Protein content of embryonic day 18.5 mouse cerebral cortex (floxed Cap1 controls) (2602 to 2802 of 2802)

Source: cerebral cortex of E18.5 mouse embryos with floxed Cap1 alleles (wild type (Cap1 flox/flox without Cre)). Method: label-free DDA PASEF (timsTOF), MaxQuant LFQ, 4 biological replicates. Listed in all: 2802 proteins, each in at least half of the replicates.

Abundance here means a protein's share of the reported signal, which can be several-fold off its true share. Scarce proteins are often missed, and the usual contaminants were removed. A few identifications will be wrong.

• Thoc1; 21 ppm
• Mtmr7; 21 ppm, detected in 3 of 4
• Glb1; 20 ppm, detected in 3 of 4
• Gstm7/Gstm4/Gstm2; 20 ppm, detected in 2 of 4
• Znf280c; 20 ppm
• Gtpbp10; 20 ppm, detected in 2 of 4
• Ddx24; 20 ppm, detected in 2 of 4
• Hk2; 20 ppm
• Uhrf1; 20 ppm, detected in 2 of 4
• Znf706; 20 ppm, detected in 3 of 4
• Gigyf2; 20 ppm
• Wdfy1; 20 ppm, detected in 2 of 4
• Tln2; 20 ppm
• Castor2; 20 ppm
• Ddx56; 20 ppm
• Gria2; 20 ppm
• Gtf3c2; 20 ppm, detected in 2 of 4
• Sirt6; 20 ppm
• Hmgcl; 20 ppm, detected in 2 of 4
• Shoc2; 20 ppm, detected in 2 of 4
• Abat; 20 ppm, detected in 3 of 4
• Fgd4; 19 ppm
• Dars2; 19 ppm
• Fam193a; 19 ppm, detected in 3 of 4
• Dlg1; 19 ppm
• Phf21b; 19 ppm
• Osbpl11; 19 ppm
• Clptm1; 19 ppm, detected in 2 of 4
• Odr4; 19 ppm, detected in 3 of 4
• Ppa2; 19 ppm
• Mocs3; 19 ppm, detected in 3 of 4
• Tmed2; 19 ppm, detected in 2 of 4
• Asap1; 19 ppm, detected in 2 of 4
• Tjp1; 19 ppm, detected in 2 of 4
• Csrp1; 19 ppm, detected in 3 of 4
• Ints9; 18 ppm
• Agap1; 18 ppm, detected in 2 of 4
• Apaf1; 18 ppm, detected in 2 of 4
• Tbk1; 18 ppm
• Rgs12; 18 ppm, detected in 2 of 4
• Vtn; 18 ppm
• Mtss2; 18 ppm, detected in 3 of 4
• Cpne2; 18 ppm, detected in 3 of 4
• Tacc2; 18 ppm
• Mad1l1; 18 ppm
• Pdcd4; 18 ppm, detected in 3 of 4
• B3galt6; 18 ppm, detected in 2 of 4
• Prxl2b; 18 ppm
• Fra10ac1; 17 ppm, detected in 2 of 4
• Nnt; 17 ppm
• Stx5; 17 ppm, detected in 2 of 4
• Supv3l1; 17 ppm, detected in 3 of 4
• Znf830; 17 ppm, detected in 2 of 4
• Crebbp; 17 ppm
• Srek1; 17 ppm, detected in 2 of 4
• Csnk1d; 17 ppm, detected in 2 of 4
• Fcsk; 17 ppm, detected in 3 of 4
• Gstz1; 17 ppm, detected in 2 of 4
• Camkk2; 17 ppm
• Tsc1; 17 ppm
• Qtrt2; 17 ppm
• Acads; 17 ppm, detected in 2 of 4
• Zkscan3; 17 ppm
• Wdr46; 17 ppm, detected in 2 of 4
• Fam91a1; 17 ppm, detected in 2 of 4
• Nek9; 16 ppm, detected in 3 of 4
• Washc5; 16 ppm, detected in 2 of 4
• Rnaseh2b; 16 ppm, detected in 3 of 4
• Hdhd3; 16 ppm, detected in 3 of 4
• Coa7; 16 ppm
• Eef2k; 16 ppm, detected in 3 of 4
• Tmem132a; 16 ppm, detected in 2 of 4
• Ppp4r2; 16 ppm
• Arrb2; 16 ppm, detected in 2 of 4
• Znf609; 16 ppm, detected in 2 of 4
• Cc2d1a; 16 ppm
• Sqle; 16 ppm, detected in 3 of 4
• Ess2; 16 ppm, detected in 2 of 4
• Fbxw8; 15 ppm, detected in 3 of 4
• Diaph2; 15 ppm, detected in 2 of 4
• Fgb; 15 ppm, detected in 2 of 4
• Tm9sf2; 15 ppm
• Ankrd28; 15 ppm
• Pgp; 15 ppm, detected in 3 of 4
• Tent4b; 15 ppm
• Ero1a; 15 ppm, detected in 3 of 4
• Srr; 15 ppm
• Ipo11; 15 ppm, detected in 2 of 4
• Npepl1; 15 ppm
• Impact; 15 ppm
• Unc119; 15 ppm, detected in 2 of 4
• Pip5k1c; 15 ppm, detected in 3 of 4
• Skic8; 14 ppm
• Myo1c; 14 ppm, detected in 3 of 4
• Pick1; 14 ppm, detected in 2 of 4
• Ppan; 14 ppm, detected in 2 of 4
• Lrrc57; 14 ppm, detected in 2 of 4
• Cdk17; 14 ppm, detected in 3 of 4
• Yeats4; 14 ppm
• Wdr6; 14 ppm, detected in 3 of 4
• Serf2; 14 ppm, detected in 2 of 4
• H2bc4/H2bc9; 14 ppm, detected in 3 of 4
• Plxnc1; 14 ppm, detected in 3 of 4
• Mix23; 14 ppm, detected in 3 of 4
• Ppp2r2d/Ppp2r2b; 13 ppm, detected in 2 of 4
• Cog5; 13 ppm, detected in 2 of 4
• Zfp292; 13 ppm, detected in 2 of 4
• Thra; 13 ppm, detected in 2 of 4
• Vamp4; 13 ppm, detected in 2 of 4
• Rbm28; 13 ppm, detected in 2 of 4
• Znf24; 13 ppm, detected in 2 of 4
• Snap25; 13 ppm, detected in 2 of 4
• Zmym3; 13 ppm, detected in 2 of 4
• Pald1; 13 ppm, detected in 2 of 4
• Afap1; 12 ppm
• Ncam2; 12 ppm, detected in 3 of 4
• Ndc1; 12 ppm, detected in 2 of 4
• Bpgm; 12 ppm, detected in 2 of 4
• Clstn1; 12 ppm
• Tagln2; 12 ppm, detected in 2 of 4
• Eif3j1/Eif3j2; 12 ppm, detected in 2 of 4
• Serpine2; 12 ppm, detected in 3 of 4
• Dctn6; 12 ppm, detected in 3 of 4
• Fn1; 12 ppm, detected in 2 of 4
• Kif4; 12 ppm, detected in 3 of 4
• Ttbk1; 11 ppm, detected in 3 of 4
• Adgrl2; 11 ppm, detected in 3 of 4
• Rcor1; 11 ppm, detected in 2 of 4
• Bod1l; 11 ppm, detected in 2 of 4
• Pls3; 11 ppm, detected in 2 of 4
• Nova1; 11 ppm, detected in 2 of 4
• Fahd2a; 11 ppm, detected in 2 of 4
• Cpt1a; 11 ppm, detected in 3 of 4
• Atp8a1; 11 ppm, detected in 3 of 4
• Kbtbd11; 11 ppm, detected in 2 of 4
• Tbcd; 11 ppm, detected in 3 of 4
• Zc3h14; 11 ppm, detected in 2 of 4
• Htt; 11 ppm, detected in 2 of 4
• Oxr1; 10 ppm, detected in 3 of 4
• Tom1l2; 10 ppm, detected in 2 of 4
• Vipas39; 10 ppm, detected in 2 of 4
• Cnot10; 10 ppm, detected in 2 of 4
• Ephb2; 10 ppm, detected in 2 of 4
• Thoc3; 10 ppm, detected in 2 of 4
• Atg2b; 10 ppm, detected in 2 of 4
• Rbm12b2/Rbm12b1; 10 ppm
• Mtx2; 10 ppm, detected in 2 of 4
• Trmt1l; 9.9 ppm, detected in 2 of 4
• Rsbn1; 9.7 ppm, detected in 2 of 4
• Pola1; 9.5 ppm, detected in 2 of 4
• Caap1; 9.2 ppm, detected in 2 of 4
• Marcksl1; 9.2 ppm, detected in 2 of 4
• Med24; 9.2 ppm, detected in 2 of 4
• Mrpl22; 9.2 ppm, detected in 2 of 4
• Prim1; 9 ppm, detected in 2 of 4
• H2bc12; 9 ppm, detected in 3 of 4
• Nit1; 9 ppm, detected in 3 of 4
• Rrm2; 9 ppm, detected in 3 of 4
• Kctd15; 8.9 ppm, detected in 2 of 4
• Atl2; 8.8 ppm, detected in 2 of 4
• Smg1; 8.7 ppm, detected in 2 of 4
• Acss1; 8.7 ppm, detected in 2 of 4
• Mrpl46; 8.7 ppm, detected in 2 of 4
• Tpm4; 8.7 ppm, detected in 3 of 4
• Pgls; 8.5 ppm, detected in 2 of 4
• Smg6; 8.4 ppm, detected in 2 of 4
• Patl1; 8.4 ppm, detected in 3 of 4
• Terf2ip; 8.3 ppm, detected in 2 of 4
• Ndufaf7; 8.1 ppm, detected in 2 of 4
• Ddx47; 8.1 ppm, detected in 2 of 4
• Gpatch8; 8.1 ppm, detected in 2 of 4
• Stx8; 7.9 ppm, detected in 2 of 4
• Smndc1; 7.9 ppm, detected in 2 of 4
• Mical1; 7.8 ppm, detected in 2 of 4
• Tes; 7.7 ppm, detected in 2 of 4
• Rgl2; 7.5 ppm, detected in 2 of 4
• Agap2; 7.4 ppm, detected in 2 of 4
• Mark4; 7.4 ppm, detected in 2 of 4
• Atg16l1; 7.3 ppm, detected in 2 of 4
• Pnkp; 7.2 ppm, detected in 2 of 4
• Git2; 7 ppm, detected in 2 of 4
• Trappc5; 6.9 ppm, detected in 2 of 4
• Tbc1d24; 6.7 ppm, detected in 2 of 4
• Irf2bp1; 6.7 ppm, detected in 2 of 4
• Uchl5; 6.5 ppm, detected in 2 of 4
• Lrrc41; 6.4 ppm, detected in 2 of 4
• Fkbp1a; 6.2 ppm, detected in 2 of 4
• Ddx54; 6 ppm, detected in 2 of 4
• Dnajb5; 5.9 ppm, detected in 2 of 4
• Ap2s1; 5.6 ppm, detected in 2 of 4
• Wdr44; 4.9 ppm, detected in 2 of 4
• Dnajc19; 4.8 ppm, detected in 2 of 4
• Rab2b; 4.8 ppm, detected in 2 of 4
• Kgd4; 4.6 ppm, detected in 2 of 4
• Nrxn2; 4.5 ppm, detected in 2 of 4
• Utp23; 4.3 ppm, detected in 2 of 4
• Vps35l; 4.3 ppm, detected in 2 of 4
• Fbxo11; 4.1 ppm, detected in 2 of 4
• Gmip; 3.9 ppm, detected in 2 of 4
• Tubgcp6; 3.5 ppm, detected in 2 of 4
• Ahi1; 1.6 ppm, detected in 2 of 4